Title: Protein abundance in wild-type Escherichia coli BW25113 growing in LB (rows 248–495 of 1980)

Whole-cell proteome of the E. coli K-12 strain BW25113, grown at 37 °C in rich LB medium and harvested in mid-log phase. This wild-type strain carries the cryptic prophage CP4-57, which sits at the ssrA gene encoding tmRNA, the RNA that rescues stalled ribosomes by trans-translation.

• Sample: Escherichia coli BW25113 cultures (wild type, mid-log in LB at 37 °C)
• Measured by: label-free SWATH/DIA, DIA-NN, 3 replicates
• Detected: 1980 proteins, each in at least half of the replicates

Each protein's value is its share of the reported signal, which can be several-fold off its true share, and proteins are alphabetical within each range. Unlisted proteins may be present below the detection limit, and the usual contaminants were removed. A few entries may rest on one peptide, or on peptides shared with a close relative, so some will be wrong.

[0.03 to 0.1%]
• accA Acetyl-coenzyme A carboxylase carboxyl transferase subunit alpha
• acrA Multidrug efflux pump subunit AcrA
• aldA Lactaldehyde dehydrogenase
• ansB L-asparaginase 2
• apt Adenine phosphoribosyltransferase
• argS Arginine--tRNA ligase
• aroK Shikimate kinase 1
• asd Aspartate-semialdehyde dehydrogenase
• aspC Aspartate aminotransferase
• atpC ATP synthase epsilon chain
• atpE ATP synthase subunit c
• bamA Outer membrane protein assembly factor BamA
• bamD Outer membrane protein assembly factor BamD
• bcp Peroxiredoxin Bcp
• can Carbonic anhydrase 2
• cdd Cytidine deaminase
• clpP ATP-dependent Clp protease proteolytic subunit
• crp DNA-binding transcriptional dual regulator CRP
• cyoB Cytochrome bo(3) ubiquinol oxidase subunit 1
• cysS Cysteine--tRNA ligase
• dacA D-alanyl-D-alanine carboxypeptidase DacA
• dapA 4-hydroxy-tetrahydrodipicolinate synthase
• ddlA D-alanine--D-alanine ligase A
• def Peptide deformylase
• deoB Phosphopentomutase
• deoC Deoxyribose-phosphate aldolase
• dnaJ Chaperone protein DnaJ
• dps DNA protection during starvation protein
• dsbA Thiol:disulfide interchange protein DsbA
• eco Ecotin
• elbB Glyoxalase ElbB
• erpA Iron-sulfur cluster insertion protein ErpA
• fdnG/fdoG Formate dehydrogenase, nitrate-inducible, major subunit
• fdoG Formate dehydrogenase-O major subunit
• ffh Signal recognition particle protein
• fruK 1-phosphofructokinase
• ftsI Peptidoglycan D,D-transpeptidase FtsI
• ftsZ Cell division protein FtsZ
• fur Ferric uptake regulation protein
• galE UDP-glucose 4-epimerase
• gatD Galactitol 1-phosphate 5-dehydrogenase
• gcvP Glycine dehydrogenase (decarboxylating)
• gcvT Aminomethyltransferase
• glf UDP-galactopyranose mutase
• glmM Phosphoglucosamine mutase
• glmS Glutamine--fructose-6-phosphate aminotransferase [isomerizing]
• glnB Nitrogen regulatory protein P-II 1
• glnH Glutamine-binding periplasmic protein
• glpA Anaerobic glycerol-3-phosphate dehydrogenase subunit A
• glpB Anaerobic glycerol-3-phosphate dehydrogenase subunit B
• gltX Glutamate--tRNA ligase
• gnsA/gnsB Protein GnsA
• greA Transcription elongation factor GreA
• hdeA Acid stress chaperone HdeA
• hemB Delta-aminolevulinic acid dehydratase
• hflC Modulator of FtsH protease HflC
• hinT Purine nucleoside phosphoramidase
• hisS Histidine--tRNA ligase
• hldD ADP-L-glycero-D-manno-heptose-6-epimerase
• hpt Hypoxanthine phosphoribosyltransferase
• hslO 33 kDa chaperonin
• hslV ATP-dependent protease subunit HslV
• hybC Hydrogenase-2 large chain
• ibpA Small heat shock protein IbpA
• ihfA Integration host factor subunit alpha
• ihfB Integration host factor subunit beta
• ileS Isoleucine--tRNA ligase
• iscS Cysteine desulfurase IscS
• iscU Iron-sulfur cluster assembly scaffold protein IscU
• kbl 2-amino-3-ketobutyrate coenzyme A ligase
• lepA Elongation factor 4
• lipA Lipoyl synthase
• lldD L-lactate dehydrogenase
• lon Lon protease
• lpp Major outer membrane lipoprotein Lpp
• malM Maltose operon periplasmic protein
• manX PTS system mannose-specific EIIAB component
• map Methionine aminopeptidase
• mdoG Glucans biosynthesis protein G
• metG Methionine--tRNA ligase
• metQ D-methionine-binding lipoprotein MetQ
• mipA MltA-interacting protein
• mtnN 5'-methylthioadenosine/S-adenosylhomocysteine nucleosidase
• murA UDP-N-acetylglucosamine 1-carboxyvinyltransferase
• nagB Glucosamine-6-phosphate deaminase
• nagE PTS system N-acetylglucosamine-specific EIICBA component
• narK Nitrate/nitrite antiporter NarK
• ndh Type II NADH:quinone oxidoreductase
• nfsB Oxygen-insensitive NAD(P)H nitroreductase
• nuoB NADH-quinone oxidoreductase subunit B
• nuoC NADH-quinone oxidoreductase subunit C/D
• nuoE NADH-quinone oxidoreductase subunit E
• nuoF NADH-quinone oxidoreductase subunit F
• nuoG NADH-quinone oxidoreductase subunit G
• nuoI NADH-quinone oxidoreductase subunit I
• nusB Transcription antitermination protein NusB
• obgE GTPase ObgE/CgtA
• panC Pantothenate synthetase
• pckA Phosphoenolpyruvate carboxykinase (ATP)
• pepN Aminopeptidase N
• pfkA ATP-dependent 6-phosphofructokinase isozyme 1
• pgm Phosphoglucomutase
• potD Spermidine/putrescine-binding periplasmic protein
• ppiC Peptidyl-prolyl cis-trans isomerase C
• ppiD Periplasmic chaperone PpiD
• prfB Peptide chain release factor RF2
• prfC Peptide chain release factor RF3
• proQ RNA chaperone ProQ
• proS Proline--tRNA ligase
• ptsG PTS system glucose-specific EIICB component
• purB Adenylosuccinate lyase
• raiA Ribosome-associated inhibitor A
• rapA RNA polymerase-associated protein RapA
• rbfA 30S ribosome-binding factor
• rfbA Glucose-1-phosphate thymidylyltransferase 1
• rfbD dTDP-4-dehydrorhamnose reductase
• ribE 6,7-dimethyl-8-ribityllumazine synthase
• rpiA Ribose-5-phosphate isomerase A
• rpmJ Large ribosomal subunit protein bL36A
• rpoD RNA polymerase sigma factor RpoD
• sdaB L-serine dehydratase 2
• sdaC Serine transporter SdaC
• sdhA Succinate dehydrogenase flavoprotein subunit
• sdhB Succinate dehydrogenase iron-sulfur subunit
• secA Protein translocase subunit SecA
• secD Protein translocase subunit SecD
• secG Protein-export membrane protein SecG
• serC Phosphoserine aminotransferase
• speA Biosynthetic arginine decarboxylase
• srlB PTS system glucitol/sorbitol-specific EIIA component
• sspA Stringent starvation protein A
• stpA DNA-binding protein StpA
• sucA 2-oxoglutarate dehydrogenase E1 component
• suhB Nus factor SuhB
• surA Chaperone SurA
• tdh L-threonine 3-dehydrogenase
• thrC Threonine synthase
• tmaR Pole-localizer protein TmaR
• tolC Outer membrane protein TolC
• treC Trehalose-6-phosphate hydrolase
• trkG/clpB Trk system potassium uptake protein TrkG
• trmB tRNA (guanine-N(7)-)-methyltransferase
• trpS Tryptophan--tRNA ligase
• tyrS Tyrosine--tRNA ligase
• uspA Universal stress protein A
• yajC Sec translocon accessory complex subunit YajC
• yajQ Nucleotide-binding protein YajQ
• ybaB Nucleoid-associated protein YbaB
• ybeD UPF0250 protein YbeD
• ybeZ PhoH-like protein
• ycaO Ribosomal protein S12 methylthiotransferase accessory factor YcaO
• ydfG NADP-dependent 3-hydroxy acid dehydrogenase YdfG
• yeaD Putative glucose-6-phosphate 1-epimerase
• yeiP Elongation factor P-like protein
• yfbU UPF0304 protein YfbU
• yfcZ UPF0381 protein YfcZ
• ygfZ tRNA-modifying protein YgfZ
• yggX Probable Fe(2+)-trafficking protein
• yhbY RNA-binding protein YhbY
• yibN Uncharacterized protein YibN
• yidC Membrane protein insertase YidC
• zapB Cell division protein ZapB
• zapG Z-ring associated protein G
• zwf Glucose-6-phosphate 1-dehydrogenase

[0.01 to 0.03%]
• acrB Multidrug efflux pump subunit AcrB
• aroG Phospho-2-dehydro-3-deoxyheptonate aldolase, Phe-sensitive
• bamB Outer membrane protein assembly factor BamB
• bamE Outer membrane protein assembly factor BamE
• bglA 6-phospho-beta-glucosidase BglA
• crl Sigma factor-binding protein Crl
• degP Periplasmic serine endoprotease DegP
• dut Deoxyuridine 5'-triphosphate nucleotidohydrolase
• fbp Fructose-1,6-bisphosphatase class 1
• fdoH Formate dehydrogenase-O iron-sulfur subunit
• fdx 2Fe-2S ferredoxin
• fldA Flavodoxin 1
• flu Antigen 43
• fmt Methionyl-tRNA formyltransferase
• folX Dihydroneopterin triphosphate 2'-epimerase
• fre NAD(P)H-flavin reductase
• fruA PTS system fructose-specific EIIB'BC component
• fruB Multiphosphoryl transfer protein
• galF UTP--glucose-1-phosphate uridylyltransferase
• galK Galactokinase
• gloA Lactoylglutathione lyase
• gyrB DNA gyrase subunit B
• hflK Modulator of FtsH protease HflK
• hldE Bifunctional protein HldE
• hsdM Type I restriction enzyme EcoKI methylase subunit
• lrp Leucine-responsive regulatory protein
• luxS S-ribosylhomocysteine lyase
• maeA NAD-dependent malic enzyme
• maeB NADP-dependent malic enzyme
• malK Maltose/maltodextrin import ATP-binding protein MalK
• manA Mannose-6-phosphate isomerase
• manZ PTS system mannose-specific EIID component
• menB 1,4-dihydroxy-2-naphthoyl-CoA synthase
• minE Cell division topological specificity factor
• mlaC Intermembrane phospholipid transport system binding protein MlaC
• moaB Molybdenum cofactor biosynthesis protein B
• mprA Transcriptional repressor MprA
• mrp Iron-sulfur cluster carrier protein
• napA Periplasmic nitrate reductase
• narL Nitrate/nitrite response regulator protein NarL
• nrdB Ribonucleoside-diphosphate reductase 1 subunit beta
• nrdD Anaerobic ribonucleoside-triphosphate reductase
• ompR DNA-binding dual transcriptional regulator OmpR
• oppF Oligopeptide transport ATP-binding protein OppF
• osmE Osmotically-inducible putative lipoprotein OsmE
• osmY Osmotically-inducible protein Y
• panB 3-methyl-2-oxobutanoate hydroxymethyltransferase
• pepB Peptidase B
• pepQ Xaa-Pro dipeptidase
• pgl 6-phosphogluconolactonase
• plsB Glycerol-3-phosphate acyltransferase
• prlC Oligopeptidase A
• ptsH Phosphocarrier protein HPr
• putA Bifunctional protein PutA
• rcsB Transcriptional regulatory protein RcsB
• rimM Ribosome maturation factor RimM
• rluB Ribosomal large subunit pseudouridine synthase B
• rnb Exoribonuclease 2
• rnc Ribonuclease 3
• rne Ribonuclease E
• rraB Regulator of ribonuclease activity B
• seqA Negative modulator of initiation of replication
• speB Agmatinase
• srlE PTS system glucitol/sorbitol-specific EIIB component
• sthA Soluble pyridine nucleotide transhydrogenase
• tatA Sec-independent protein translocase protein TatA
• tolB Tol-Pal system protein TolB
• ubiE Ubiquinone/menaquinone biosynthesis C-methyltransferase UbiE
• ubiK Ubiquinone biosynthesis accessory factor UbiK
• ucpA Oxidoreductase UcpA
• uxuA Mannonate dehydratase
• wbbI Beta-1,6-galactofuranosyltransferase WbbI
• wzzB Chain length determinant protein
• ybhA Pyridoxal phosphate phosphatase YbhA
• ybhC Putative acyl-CoA thioester hydrolase YbhC
• ybiS Probable L,D-transpeptidase YbiS
• ycaR UPF0434 protein YcaR
• ycdY Chaperone protein YcdY
• ydgH Protein YdgH
• yedF Putative sulfur carrier protein YedF
• yggE Uncharacterized protein YggE
• yiaD Probable lipoprotein YiaD
• yihD Protein YihD
• yqhD NADPH-dependent aldehyde reductase YqhD